**STAU1 (Staufen double-stranded RNA binding protein 1) in Bos taurus**

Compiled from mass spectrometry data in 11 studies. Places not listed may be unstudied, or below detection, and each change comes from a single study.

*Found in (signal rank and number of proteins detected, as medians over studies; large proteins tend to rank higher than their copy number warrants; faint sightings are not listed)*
  blastocyst — rank 840 of 2200 (2 studies, 770 to 920)
  4-6 cell embryo — rank 740 of 1600 (1 study)
  oocytes — rank 550 of 840 (1 study)
  MDBK cells — rank 1200 of 3100 (1 study)
  MDBK cells (Bos taurus with Caprine alphaherpesvirus 1) — rank 1200 of 3100 (1 study)
  rumen epithelium — rank 1400 of 3000 (1 study)
  8-12 cell embryo — rank 1000 of 1600 (1 study)
  granulosa cells — rank 1900 of 4100 (1 study)
  submandibular gland — rank 2000 of 3100 (1 study)
  kidney — rank 2600 of 5200 (1 study)
  testis — rank 2600 of 4400 (1 study)
  myoblasts — rank 2900 of 4800 (1 study)
  arcuate nucleus — rank 2900 of 4300 (1 study)